== ERD6 – Sugar transporter ERD6, Arabidopsis thaliana ==

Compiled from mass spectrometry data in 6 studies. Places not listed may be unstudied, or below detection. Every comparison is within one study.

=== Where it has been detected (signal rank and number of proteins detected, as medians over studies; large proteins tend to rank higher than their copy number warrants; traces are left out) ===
  shoot [#2600 of 5200 (2 studies, 1400 to 3800)]
  whole plant [#6300 of 10000 (1 study)]

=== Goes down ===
  Arabidopsis thaliana plants; nitrogen starvation vs control with nitrogen, in atg5 knockout: 2.3-fold (n=4)

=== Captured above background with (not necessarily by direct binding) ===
  click-enriched newly synthesized proteins from Arabidopsis thaliana seedlings; AHA-labelled click enrichment vs no-AHA control: 3.5-fold (n=4)

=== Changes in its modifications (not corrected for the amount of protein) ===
  K281 ubiquitination (K-ε-GG) (O04036): 10-day-old Arabidopsis thaliana seedlings; dexamethasone (10 µM, 6 h, VND7 induction) vs mock, in VND7-VP16-GR line: 2-fold lower (n=4)